Title: Staphylococcus aureus Dihydroxy-acid dehydratase (ilvD) [Q2FWK7]

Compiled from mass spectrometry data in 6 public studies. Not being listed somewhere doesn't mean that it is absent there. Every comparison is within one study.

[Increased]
nanopillar surface NW-850-5 vs smooth titanium control surface, in Staphylococcus aureus Newman cells recovered from titanium discs after 24 h: 2× (n=3)
A549 cell infection environment vs TSB medium, in ciprofloxacin-resistant Staphylococcus aureus (strain NCTC 8325 background): quantified only in Cip-R A549 (n=3)
cefazolin (16 µg/mL) vs untreated, in Staphylococcus aureus USA300 JE2 cultures in BHI broth: quantified only in cefazolin (n=3)

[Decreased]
monensin-resistant mutant 1 vs susceptible parent strain, in Staphylococcus aureus USA300 JE2 strains grown in Mueller-Hinton broth: 1.9× (n=2)
monensin-resistant mutant 2 vs susceptible parent strain, in Staphylococcus aureus USA300 JE2 strains grown in Mueller-Hinton broth: 3.1× (n=2)
monensin-resistant mutant 3 vs susceptible parent strain, in Staphylococcus aureus USA300 JE2 strains grown in Mueller-Hinton broth: 3× (n=2)
monensin-resistant mutant 4 vs susceptible parent strain, in Staphylococcus aureus USA300 JE2 strains grown in Mueller-Hinton broth: 3.3× (n=2)
500 µM 2,2-dipyridyl (6 h) vs untreated, in Staphylococcus aureus USA300 LAC wild-type cells grown in TSB: 2.3× (n=3)
growth in milk vs growth on bovine serum, in Staphylococcus aureus JE2 (MRSA) cultures grown on agar: 3.9× (n=5)